**Homo sapiens MUC12 – Mucin-12 [Q9UKN1]**

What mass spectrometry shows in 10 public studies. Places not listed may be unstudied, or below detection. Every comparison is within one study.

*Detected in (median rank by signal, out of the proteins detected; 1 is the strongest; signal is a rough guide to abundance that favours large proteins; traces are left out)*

  colon mucosa: no. 1800 of 4200 (1 study)
  colon goblet cells: no. 2500 of 6800 (1 study)
  colorectal tumor: no. 3500 of 10000 (1 study)
  liver metastasis: no. 2900 of 7000 (1 study)
  colorectal adenoma: no. 2600 of 5200 (2 studies, 2500 to 2800)
  rectal cancer: no. 2500 of 4000 (1 study)
  transplanted colon organoids: no. 3900 of 6700 (1 study)
  colon organoids: no. 4900 of 7500 (1 study)

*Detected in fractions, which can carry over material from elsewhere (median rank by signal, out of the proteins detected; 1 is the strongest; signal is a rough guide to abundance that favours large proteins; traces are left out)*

  seminal plasma, extracellular vesicles: no. 180 of 720 (1 study)
  amniotic fluid, extracellular vesicles: no. 680 of 3400 (1 study)

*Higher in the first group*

  differentiated cells vs stem cells — differentiated epithelial cells of human colon organoids grown in vitro vs stem cells of human colon organoids grown in vitro — 1.6× (n=3)
  signet ring carcinoma cells vs non-cancerous epithelial cells — laser-microdissected cells from formalin-fixed prostate tissue of a patient with signet ring cell carcinoma — 12× (n=3)